**HOXC9 (Homeobox protein Hox-C9) in Homo sapiens**

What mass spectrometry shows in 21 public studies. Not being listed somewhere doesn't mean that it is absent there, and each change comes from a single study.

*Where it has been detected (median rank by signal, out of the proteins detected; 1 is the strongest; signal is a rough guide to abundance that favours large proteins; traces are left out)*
* HEK293T cells	#4600 of 7200 (4 studies, 3100 to 6400)
* HEK293 Flp-In cells	#5100 of 8400 (1 study)
* Flp-In T-REx 293 cells	#5100 of 8300 (1 study)
* HEK293 cells	#6100 of 9000 (2 studies, 4700 to 7600)
* Merkel cell carcinoma xenograft tumor (Homo sapiens with Mus musculus)	#6800 of 11000 (1 study)

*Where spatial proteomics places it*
* nucleoplasm	HEK293 cells
* nucleus	HEK293 cells

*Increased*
* covalent PIN1 inhibitor CL71 vs DMSO [cultured human cells]: 1.4x (n=2)
* heat shock vs control [crude chromatin fraction of human HEK293 cells]: 2.3x (n=3)
* heat shock followed by recovery vs control [crude chromatin fraction of human HEK293 cells]: 2.2x (n=3)
* chronic heat stress 39 °C for 1 day vs 37 °C, wild type [human HEK293T cells]: 4.3x (n=3)
* chronic heat stress 39 °C for 4 days vs 37 °C, wild type [human HEK293T cells]: 4.1x (n=3)
* chronic heat stress 39 °C for 4 days vs 37 °C, Hsp90α knockout [human HEK293T cells]: 1.6x (n=3)
* cPDS vs untreated [human HEK293T cells]: 1.5x (n=5)
* RMC-7977 (24 h) vs DMSO [human PANC-1 pancreatic cancer cells]: 1.5x (n=3)
* tRNALeu(TAA) transfection vs no tRNA, both with 100 nM camptothecin [human TOV-112D ovarian cancer cells treated with transfection reagent]: 1.6x (n=3)

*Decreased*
* ATP5F1B knockout vs wild type [human HEK293 cells]: 2.1x (n=3)
* PRLX-93936 (500 nM, 10 h) vs DMSO [human PANC-1 pancreatic cancer cells]: 2.1x (n=3)

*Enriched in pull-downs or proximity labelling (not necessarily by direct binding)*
* GFP-NRBP1 pull-down vs wild-type cells (no GFP), untreated [anti-GFP pull-downs from human HEK293 cells]: 2.4x (n=5, technical repeats)
* GFP-NRBP1 pull-down vs wild-type cells (no GFP), both treated with 0.5 M sorbitol for 30 min [anti-GFP pull-downs from human HEK293 cells]: 2.5x (n=5, technical repeats)
* MAFG miniTurbo pull-down (DMSO) vs NLS-miniTurbo control [streptavidin pull-downs of biotinylated proteins from human HEK293T cells expressing miniTurbo fusions]: quantified only in MAFG DMSO (n=2)

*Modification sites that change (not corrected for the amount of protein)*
* S159 phosphorylation (P31274): Salmonella infection (30 min) vs uninfected [human HCT116 cells]: 2.2x higher (n=3)
* S159 phosphorylation (P31274): Salmonella infection (2 h) vs uninfected [human HCT116 cells]: 2.5x higher (n=3)